XP_005656819.2, acyl carrier protein, mitochondrial isoform X1 in Sus scrofa

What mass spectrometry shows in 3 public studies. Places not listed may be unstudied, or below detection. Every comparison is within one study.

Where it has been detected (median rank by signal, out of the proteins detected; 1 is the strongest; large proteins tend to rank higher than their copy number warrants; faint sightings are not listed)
* heart: no. 320 of 1300 (2 studies, 290 to 350)
* skeletal muscle: no. 410 of 1800 (2 studies, 350 to 470)
* skeletal muscle (thigh): no. 420 of 1700 (1 study)
* skeletal muscle (upper arm): no. 430 of 1600 (1 study)
* triceps brachii muscle: no. 340 of 950 (1 study)
* biceps femoris muscle: no. 540 of 910 (1 study)
* muscle satellite cells: no. 1400 of 2700 (1 study)

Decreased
* DMD exon 52 deletion vs wild type, younger than 1 week, in skeletal muscle of domestic pigs: 2.4× (n=4)